**Homo sapiens TMEM245 (Transmembrane protein 245) (entries 1 to 300 of 600)**

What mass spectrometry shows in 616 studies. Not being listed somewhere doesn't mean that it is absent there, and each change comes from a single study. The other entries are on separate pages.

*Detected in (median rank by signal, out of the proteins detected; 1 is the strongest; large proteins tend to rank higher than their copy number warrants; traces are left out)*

• head and neck squamous cell carcinoma tumor: #520 of 9200 (1 study)
• SW1463 cells: #540 of 8600 (1 study)
• anterior lens capsule: #490 of 5500 (1 study)
• 2-cell embryo: #720 of 6100 (1 study)
• myotubes: #790 of 4800 (1 study)
• germinal vesicle oocytes: #1000 of 6000 (1 study)
• glomeruli: #850 of 3400 (2 studies, 250 to 1400)
• interventricular septum: #1100 of 5400 (1 study)
• U251 cells: #1100 of 5400 (1 study)
• iPSC-derived myoblasts: #1100 of 5700 (1 study)
• adrenal gland: #1300 of 6300 (3 studies, 1200 to 1900)
• MDA-MB-435 cells: #770 of 2000 (1 study)
• oocytes: #770 of 1900 (1 study)
• cardiac microtissue: #1000 of 3300 (1 study)
• substantia nigra: #1300 of 5200 (1 study)
• cerebellum: #1100 of 3700 (3 studies, 1100 to 2100)
• thoracic aorta: #1500 of 6800 (1 study)
• hCMEC/D3 cells: #1400 of 5500 (2 studies, 1300 to 1500)
• CD4+ CAR-T cells: #1400 of 5100 (1 study)
• thyroid: #900 of 2200 (1 study)
• olfactory bulb: #1100 of 3300 (1 study)
• granulosa cells: #1300 of 4600 (3 studies, 890 to 1500)
• VCaP cells: #1500 of 6300 (2 studies, 1200 to 1900)
• SaOS-2 cells: #1500 of 5400 (2 studies, 910 to 2000)
• pericytes: #1600 of 6500 (1 study)
• iPSC-derived cardioids: #1400 of 4600 (1 study)
• SW1710 cells: #1100 of 2500 (1 study)
• cholangiocytes: #1800 of 7500 (1 study)
• T47D cells: #1700 of 5900 (3 studies, 1300 to 3500)
• Flp-In T-REx 293 cells: #2000 of 8300 (1 study)
• craniopharyngioma: #1300 of 3600 (1 study)
• soleus muscle: #1300 of 3600 (1 study)
• hepatocytes: #1600 of 5100 (3 studies, 1400 to 2100)
• olfactory mucosa: #1300 of 3300 (1 study)
• LX-2 cells: #2000 of 7300 (2 studies, 890 to 3100)
• HT-29 cells: #2200 of 9100 (3 studies, 1900 to 2500)
• MNT-1 cells: #1800 of 5800 (2 studies, 1300 to 2300)
• pericytes (Homo sapiens with Human immunodeficiency virus 1 with Severe acute respiratory syndrome coronavirus 2): #1900 of 6500 (1 study)
• bile duct: #1600 of 4600 (1 study)
• RH36 cells: #1600 of 4300 (1 study)
• low-grade serous ovarian cancer cells: #1400 of 3400 (1 study)
• MDA-MB-231-LM2 cells: #1800 of 5600 (1 study)
• iPSC-derived retinal pigment epithelium: #2100 of 7600 (1 study)
• blood: #1400 of 3400 (1 study)
• RERF-LC-KJ cells: #1400 of 3300 (1 study)
• Panc 10.05 cells: #1800 of 5500 (1 study)
• PSN1 cells: #2300 of 8900 (1 study)
• heart left ventricle: #2000 of 6800 (2 studies, 1900 to 2200)
• astrocytes (Homo sapiens with Severe acute respiratory syndrome coronavirus 2): #1900 of 5600 (1 study)
• heart: #1500 of 3500 (4 studies, 1100 to 1800)
• astrocytes (Homo sapiens with Human immunodeficiency virus 1 with Severe acute respiratory syndrome coronavirus 2): #1900 of 5600 (1 study)
• paraganglioma: #1500 of 3500 (1 study)
• hepatic stellate cells: #2100 of 6400 (1 study)
• HBLAK cells: #1300 of 2400 (1 study)
• pericytes (Homo sapiens with Severe acute respiratory syndrome coronavirus 2): #2100 of 6500 (1 study)
• proximal tubular epithelial cells: #2100 of 6400 (1 study)
• microglia: #2200 of 7200 (1 study)
• KM12SM cells: #2100 of 6700 (1 study)
• amnion: #1200 of 2100 (1 study)
• kidney cortex: #2100 of 6200 (1 study)
• Huh7 cells (Homo sapiens with MERS coronavirus): #2200 of 6900 (1 study)
• 3D bone model: #1500 of 3300 (1 study)
• MUTZ-3 cells: #1700 of 4200 (1 study)
• pancreatic β-like cell spheroids: #1300 of 2400 (1 study)
• valve interstitial cells: #2300 of 7600 (1 study)
• SW480 cells: #2300 of 7400 (6 studies, 1600 to 4500)
• RCC4 cells: #2100 of 6300 (1 study)
• adipocytes: #1600 of 3700 (2 studies, 1400 to 1900)
• colon: #1800 of 4400 (3 studies, 1300 to 2700)
• astrocytes: #2000 of 5600 (1 study)
• nasal mucosa: #1700 of 4000 (1 study)
• N/TERT-1 keratinocytes: #2300 of 6900 (1 study)
• HPAC cells: #2200 of 6100 (1 study)
• NUGC-4 cells: #1300 of 2300 (1 study)
• SCC61 cells: #1600 of 3300 (1 study)
• thyroid gland: #1800 of 4000 (1 study)
• hepatic progenitor cells: #1600 of 3400 (1 study)
• A549 cells (Homo sapiens with Simian adenovirus Y25 with Severe acute respiratory syndrome coronavirus 2): #2300 of 6400 (1 study)
• iPSC-derived cardiomyocytes: #2200 of 6200 (5 studies, 1100 to 4300)
• NCI-H2030 cells: #2100 of 5600 (2 studies, 1800 to 2500)
• perirhinal cortex: #2000 of 4900 (1 study)
• PC-3 cells: #2400 of 7200 (6 studies, 600 to 4100)
• left ventricle: #2200 of 5600 (4 studies, 1700 to 2700)
• brain: #2000 of 4700 (5 studies, 1100 to 3100)
• small airway: #1500 of 2600 (1 study)
• BT-474 cells: #2600 of 7700 (2 studies, 1900 to 3300)
• testis: #2300 of 5700 (1 study)
• neural stem cells: #2700 of 8400 (2 studies, 1300 to 4200)
• adipose tissue mast cells: #1600 of 3000 (1 study)
• SK-OV-3 cells: #2100 of 4800 (1 study)
• hepatocyte-like cells: #1700 of 3300 (1 study)
• esophagus: #1300 of 1900 (1 study)
• RT-112 cells: #1500 of 2600 (1 study)
• iPSC-derived astrocytes: #2500 of 6800 (4 studies, 2200 to 4100)
• U-87 MG cells: #2100 of 4900 (2 studies, 1400 to 2800)
• colon submucosa/wall: #1700 of 3000 (1 study)
• meninges: #1500 of 2400 (1 study)
• iPSC-derived neural cells: #2800 of 8300 (1 study)
• RD cells: #2700 of 7700 (2 studies, 1800 to 3500)
• AC16 cells: #2500 of 6500 (2 studies, 2000 to 2900)
• aortic valve: #1900 of 3800 (1 study)
• stem cell-derived cardiomyocyte aggregates: #1900 of 4000 (1 study)
• meningioma: #1400 of 2100 (1 study)
• HSMM-C3 cells: #2000 of 4100 (1 study)
• DU145 cells: #2400 of 6200 (2 studies, 1500 to 3400)
• SK-MEL-2 cells: #2500 of 6600 (1 study)
• CA1 region of hippocampus: #2300 of 5300 (1 study)
• placenta barrier model: #2600 of 7000 (1 study)
• Caco-2 cells: #2200 of 4900 (6 studies, 1500 to 3800)
• MelJuso cells: #1800 of 3400 (1 study)
• T24 cells: #2800 of 7700 (2 studies, 2700 to 2900)
• JeKo-1 cells: #2400 of 5500 (1 study)
• iPSC-derived midbrain progenitor cells: #2600 of 6700 (1 study)
• AGS cells: #2300 of 5200 (2 studies, 2200 to 2400)
• intestinal organoid monolayers (Homo sapiens with microbial community): #2500 of 6300 (1 study)
• iPSC-derived endothelial cells: #2600 of 6700 (1 study)
• NCI-H1650 cells: #1900 of 3300 (1 study)
• kidney: #2600 of 6400 (1 study)
• NCI-H660 cells: #3100 of 9500 (1 study)
• Capan-2 cells: #2300 of 4900 (1 study)
• Huh7 cells: #2800 of 7400 (9 studies, middle half 2600 to 3200)
• retinal pigment epithelium: #2700 of 7100 (1 study)
• metastatic pancreatic ductal adenocarcinoma tumor: #2700 of 7000 (1 study)
• SK-MEL-28 cells: #2700 of 7000 (2 studies, 1900 to 3500)
• skin mast cells: #1800 of 2900 (1 study)
• SK-MEL-239 cells: #2200 of 4700 (1 study)
• A549-ACE2 cells: #2500 of 6000 (2 studies, 2300 to 2700)
• A673 cells: #2500 of 5900 (2 studies, 2300 to 2700)
• HT-1080 cells: #3000 of 8500 (2 studies, 2000 to 4000)
• PNT1A cells: #2400 of 5300 (1 study)
• CD4+ T cells: #2900 of 7700 (2 studies, 2600 to 3200)
• LPS141 cells: #2700 of 6600 (1 study)
• amniotic fluid cells: #1700 of 2700 (1 study)
• IMR-90 cells: #2800 of 7500 (1 study)
• exocrine pancreas: #2500 of 5800 (2 studies, 1500 to 3500)
• MIA PaCa-2 cells: #2700 of 6500 (6 studies, 340 to 4800)
• diffuse intrinsic pontine glioma cells: #1700 of 2600 (1 study)
• SK-BR-3 cells: #2500 of 5600 (1 study)
• placental villi: #1900 of 3200 (1 study)
• intestinal epithelial cell monolayers: #2500 of 5500 (1 study)
• entorhinal cortex: #2300 of 4800 (1 study)
• HFE145 cells: #1600 of 2400 (1 study)
• HMy2.C1R cells: #3000 of 7700 (1 study)
• brown adipocytes: #1900 of 3100 (1 study)
• iris: #1800 of 2800 (1 study)
• epithelium overlying fibroblastic foci: #1700 of 2500 (1 study)
• lung microvascular endothelial cells: #2300 of 4600 (1 study)
• liver spheroids: #2600 of 5900 (1 study)
• ovarian carcinoma: #2300 of 4400 (1 study)
• bone marrow plasma cells: #2100 of 3900 (1 study)
• Huh7 cells (Homo sapiens with SARS coronavirus): #2700 of 6500 (1 study)
• kidney organoids: #2200 of 4200 (1 study)
• subcutaneous adipose tissue: #2400 of 4800 (2 studies, 2300 to 2500)
• A549 cells (Homo sapiens with Influenza A virus): #3200 of 8600 (3 studies, 3100 to 5800)
• A549-ACE2 cells (Homo sapiens with Severe acute respiratory syndrome coronavirus 2): #2700 of 6000 (2 studies, 2300 to 3000)
• CD8+ CAR-T cells: #2700 of 6400 (1 study)
• Caco-2 cells (Homo sapiens with Severe acute respiratory syndrome coronavirus 2): #2700 of 5900 (2 studies, 2000 to 3300)
• BE(2)-C cells: #3000 of 7400 (1 study)
• prostate cancer organoids: #2900 of 7100 (1 study)
• H4 neuroglioma cells: #2100 of 3500 (1 study)
• jejunal enteroids: #2900 of 6700 (1 study)
• KM12C cells: #2900 of 6800 (1 study)
• HMC3 cells: #3100 of 8100 (2 studies, 1500 to 4800)
• induced hepatocytes: #2700 of 5900 (1 study)
• temporal artery: #2300 of 4200 (1 study)
• HFFF2 cells (Homo sapiens with Human betaherpesvirus 5): #2900 of 6800 (1 study)
• iPSC-derived neurons: #3100 of 7500 (4 studies, 2400 to 3600)
• iPSC-derived cardiac cells: #2900 of 6800 (1 study)
• bronchial epithelial cells (Homo sapiens with Severe acute respiratory syndrome coronavirus 2): #2600 of 5400 (1 study)
• ovarian clear cell carcinoma cells: #2800 of 6100 (1 study)
• midbrain organoids: #2800 of 6300 (1 study)
• liver sinusoidal endothelial cells: #3000 of 6800 (1 study)
• UPMD2 cells: #2000 of 3200 (1 study)
• Mast97 cells: #3400 of 8700 (1 study)
• temporal cortex: #2500 of 4800 (2 studies, 2200 to 2800)
• MAST109 cells: #3400 of 8700 (1 study)
• A549 cells: #3100 of 7200 (15 studies, middle half 2800 to 4300)
• blood platelets: #2300 of 4100 (1 study)
• cerebral organoids: #3200 of 7500 (3 studies, 2400 to 4200)
• OVCAR-3 cells: #3400 of 8700 (2 studies, 2900 to 3900)
• HFF-1 cells: #3100 of 7200 (2 studies)
• SNU-C5 cells (Homo sapiens with Escherichia coli): #3500 of 9100 (1 study)
• left atrium: #2600 of 5300 (1 study)
• HepG2 cells: #3000 of 7000 (16 studies, middle half 2400 to 3500)
• skin tumor: #2900 of 6500 (1 study)
• MCF7 and T47D cells: #3100 of 7400 (1 study)
• cardiac organoids: #2600 of 5200 (2 studies, 1700 to 3600)
• brainstem: #2300 of 4000 (1 study)
• SK-N-BE(2) cells: #3200 of 7600 (1 study)
• EBC-1 cells: #3100 of 7100 (1 study)
• A1847 cells: #2400 of 4400 (1 study)
• Huh7 cells (Homo sapiens with Severe acute respiratory syndrome coronavirus 2): #3200 of 7600 (1 study)
• H441 cells: #3200 of 7600 (3 studies, 1300 to 4300)
• HFFF2 cells: #3100 of 6700 (1 study)
• placental villi (Homo sapiens with Zika virus): #2100 of 3200 (1 study)
• gastric cancer cell lines: #3200 of 7500 (1 study)
• blastocyst: #2900 of 5800 (1 study)
• HEK293A cells: #2500 of 4400 (1 study)
• ARPE-19 cells: #3400 of 8300 (1 study)
• bronchial epithelial cells (Homo sapiens with Severe acute respiratory syndrome-related coronavirus): #2800 of 5400 (1 study)
• HFF-1 cells (Homo sapiens with Human betaherpesvirus 5): #2700 of 5100 (1 study)
• keratinocytes: #2400 of 4000 (2 studies, 2100 to 2700)
• enteroids: #3000 of 6300 (1 study)
• right atrium: #2800 of 5200 (2 studies, 2700 to 2800)
• HPAF-II cells: #2700 of 4900 (1 study)
• skeletal muscle: #2400 of 3800 (2 studies, 2000 to 2700)
• blood outgrowth endothelial cells: #3500 of 8300 (1 study)
• SUM159PT cells: #2800 of 5400 (2 studies, 2200 to 3500)
• SNU-C5 cells: #3400 of 8000 (1 study)
• hippocampus: #2700 of 5000 (2 studies, 2300 to 3200)
• skin fibroblasts: #3200 of 6800 (2 studies, 2800 to 3500)
• A549 cells (Homo sapiens with Influenza B virus): #2800 of 5300 (1 study)
• pancreatic islets: #3000 of 5800 (2 studies, 2900 to 3000)
• Ewing sarcoma xenograft tumors (Homo sapiens with Mus musculus): #2900 of 5600 (1 study)
• H226 cells: #2200 of 3100 (1 study)
• cerebral cortex: #2900 of 5600 (3 studies, 2100 to 2900)
• myocardium: #3000 of 6000 (1 study)
• pancreatic cancer cells: #3300 of 7000 (2 studies, 2500 to 4100)
• AsPC-1 cells: #3200 of 6700 (1 study)
• WaGa cells (Homo sapiens with Merkel cell polyomavirus): #2500 of 4000 (1 study)
• LNCaP AI cells: #3200 of 6700 (1 study)
• iPSC-derived podocytes: #2300 of 3400 (1 study)
• ABC-1 cells: #2300 of 3300 (1 study)
• D283 Med cells: #3800 of 9600 (1 study)
• Calu-3 cells (Homo sapiens with Severe acute respiratory syndrome coronavirus 2): #3400 of 7400 (4 studies, 2400 to 4300)
• melanoma: #3400 of 7300 (1 study)
• cervical squamous cell carcinoma cells: #3200 of 6300 (1 study)
• glioblastoma stem cells: #2300 of 3400 (1 study)
• double-positive cells: #3000 of 5800 (1 study)
• bone marrow mesenchymal stromal cells: #2800 of 4800 (2 studies, 2400 to 3100)
• C-28/I2 cells: #2500 of 3800 (1 study)
• MDA-MB-231 cells: #3000 of 5600 (19 studies, middle half 2200 to 3500)
• A549-ACE2 cells (Homo sapiens with Severe acute respiratory syndrome-related coronavirus): #3000 of 5700 (1 study)
• neurons: #3000 of 5800 (1 study)
• 1BR3-hTERT cells: #3500 of 7400 (1 study)
• lung: #2700 of 4600 (6 studies, 450 to 4000)
• MV4-11 cells: #3700 of 8400 (2 studies)
• peripheral blood mononuclear cells: #3100 of 6100 (2 studies, 2800 to 3500)
• dermal microvascular endothelial cells: #3300 of 6700 (2 studies, 3000 to 3600)
• KCNR cells: #3800 of 8700 (1 study)
• PANC-1 cells: #3400 of 7200 (4 studies, 2500 to 4000)
• pancreatic tumor: #3700 of 8200 (2 studies, 3200 to 4100)
• low-grade serous ovarian carcinoma cell lines: #3000 of 5500 (1 study)
• DLD-1 cells: #3600 of 7800 (4 studies, 2600 to 5400)
• LNCaP cells: #3200 of 6000 (5 studies, 890 to 4000)
• femoral artery: #2500 of 3600 (1 study)
• right atrial appendage: #2600 of 3900 (1 study)
• MCF-7 cells: #3500 of 7200 (11 studies, middle half 2900 to 4100)
• HAP1 cells: #3500 of 7100 (6 studies, 2500 to 4100)
• LS1034 cells: #3600 of 7900 (1 study)
• primary hepatocytes: #3000 of 5400 (2 studies, 3000 to 3100)
• HaCaT cells: #3900 of 9000 (2 studies, 3400 to 4400)
• T-REx-293 cells: #3900 of 8900 (1 study)
• cultured cancer cells: #3800 of 8300 (1 study)
• liver: #2900 of 5000 (12 studies, middle half 2400 to 3300)
• LGG275 astrocytoma cells: #3000 of 5300 (1 study)
• liver endothelial cells: #3800 of 8400 (1 study)
• HEK293T cells: #3300 of 6200 (11 studies, middle half 2800 to 4200)
• mammary xenograft tumor (Homo sapiens with Mus musculus): #3800 of 8100 (1 study)
• urinary bladder: #2800 of 4600 (1 study)
• hTERT RPE-1 cells: #3700 of 7800 (2 studies, 3600 to 3800)
• bronchial epithelial cells: #3100 of 5500 (1 study)
• iPSC-derived cortical neurons: #3100 of 5500 (2 studies, 2900 to 3300)
• RKO cells: #3600 of 7300 (3 studies, 3200 to 4300)
• breast tumor: #3400 of 6700 (1 study)
• high-grade glioma: #2900 of 4600 (1 study)
• neural progenitor cells: #3400 of 6500 (2 studies, 2200 to 4600)
• jejunal enterocytes: #3300 of 6200 (1 study)
• cortical organoids: #2900 of 4900 (4 studies, 1700 to 3100)
• OE33 cells: #3100 of 5500 (1 study)
• BT-549 cells: #3100 of 5200 (2 studies, 2100 to 4000)
• K562 cells: #3600 of 7300 (11 studies, middle half 3100 to 4100)
• fibroblasts: #3300 of 6200 (2 studies, 2900 to 3700)
• temporal lobe: #2600 of 3800 (1 study)
• glioma stem cells: #3600 of 7000 (3 studies, 1600 to 6300)
• MDA-MB-468 cells: #3500 of 6700 (3 studies, 2400 to 6300)
• mesenchymal stem cells: #3600 of 6900 (2 studies, 3100 to 4000)
• iPSC-derived astrocytes (Homo sapiens with JC polyomavirus): #3700 of 7600 (1 study)
• pancreas: #3400 of 6300 (2 studies)
• tumor: #3400 of 6200 (1 study)
• dermal lymphatic endothelial cells: #2900 of 4600 (1 study)
• occipital artery: #2800 of 4200 (1 study)
• T-ALL cells: #3700 of 7500 (1 study)
• Jurkat cells: #3700 of 7500 (7 studies, 2700 to 5100)
• iPSC-derived neuronal cells: #3800 of 7600 (1 study)
• choroid plexus organoids: #3400 of 6300 (1 study)
• Calu-3 cells: #3800 of 7400 (2 studies, 3300 to 4200)
• skin: #3200 of 5300 (2 studies, 3000 to 3300)
• bladder cancer cell lines: #3000 of 4900 (1 study)
• HepAD38 cells: #2900 of 4400 (1 study)
• HCT116 cells: #3800 of 7600 (10 studies, middle half 3500 to 4900)
• colorectal adenoma: #3200 of 5200 (2 studies, 2800 to 3600)
• H1299 cells: #3800 of 7500 (2 studies, 2900 to 4700)
• MCF10A cells: #3600 of 6800 (6 studies, 2000 to 5100)
• DKFZ-BT66 cells: #3300 of 5700 (1 study)
• KM12 cells: #3600 of 6700 (1 study)
• GSC456 glioblastoma stem cells: #3700 of 7000 (1 study)
• NCI-H1568 cells: #3700 of 7200 (1 study)
• synovial fibroblasts: #3400 of 6000 (1 study)
• OVCAR-8 cells: #3500 of 6300 (2 studies, 2400 to 4600)